Arabidopsis thaliana HDT4 Histone deacetylase HDT4

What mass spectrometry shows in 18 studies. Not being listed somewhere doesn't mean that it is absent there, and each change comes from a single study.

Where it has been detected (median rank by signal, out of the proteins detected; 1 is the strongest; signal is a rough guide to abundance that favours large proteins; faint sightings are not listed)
mature pollen — rank 360 of 3700 (1 study)
cultured cells — rank 1700 of 3500 (3 studies, 1100 to 3500)
whole plant — rank 3200 of 8500 (2 studies, 3100 to 3200)
root — rank 2800 of 5700 (4 studies, 2600 to 4300)
seedling — rank 3000 of 6200 (4 studies, 2400 to 3300)
cell suspension culture — rank 3100 of 4800 (1 study)

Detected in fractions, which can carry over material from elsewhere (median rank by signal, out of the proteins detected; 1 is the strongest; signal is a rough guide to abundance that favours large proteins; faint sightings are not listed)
cell suspension culture, soluble fraction — rank 1100 of 6000 (1 study)

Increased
phosphate vs phosphate-starved [Arabidopsis thaliana suspension cell cultures]: 3.5× (n=4)
phosphite vs phosphate-starved [Arabidopsis thaliana suspension cell cultures]: 2.6× (n=4)

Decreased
bpg2 mutant with heterozygous uS10c deletion vs wild type [3-day-old Arabidopsis thaliana seedlings]: 2.4× (n=3)
light-grown vs dark-grown [Arabidopsis thaliana cell suspension cultures]: 1.6× (n=4)
nitrogen starvation vs control with nitrogen [Arabidopsis thaliana Col-0 plants]: 4.1× (n=4)
nitrogen starvation vs control with nitrogen, in atg5 knockout [Arabidopsis thaliana plants]: 4.5× (n=4)
nitrogen starvation vs control with nitrogen, in atg7 knockout [Arabidopsis thaliana plants]: 4.2× (n=4)
nitrogen starvation vs control with nitrogen, in atg8 nine-gene mutant [Arabidopsis thaliana plants]: 2× (n=4)

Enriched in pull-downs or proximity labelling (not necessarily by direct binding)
TurboID-ROP6 pull-down vs TurboID-YFP alone, both IAA-treated [streptavidin pull-downs from 7-day-old Arabidopsis thaliana seedlings expressing TurboID-Venus-ROP6 vs streptavidin pull-downs from 7-day-old Arabidopsis thaliana seedlings expressing TurboID-YFP]: 3.8× (n=3)